== Danio rerio impa1 Inositol-1-monophosphatase [Q6DGB2] ==

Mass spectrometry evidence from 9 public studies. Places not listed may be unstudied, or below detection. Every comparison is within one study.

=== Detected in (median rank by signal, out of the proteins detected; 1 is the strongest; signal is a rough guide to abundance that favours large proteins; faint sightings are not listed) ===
* sperm: #860 of 4700 (1 study)
* telencephalon: #350 of 700 (1 study)
* ventricle: #970 of 5000 (1 study)
* eye: #730 of 2700 (1 study)
* atrium: #1000 of 5300 (1 study)
* heart: #730 of 1200 (1 study)
* embryo: #1400 of 3800 (1 study)
* larval trunk: #2200 of 5700 (1 study)
* PAC2 cells: #3000 of 6400 (1 study)
* liver: #2800 of 5200 (1 study)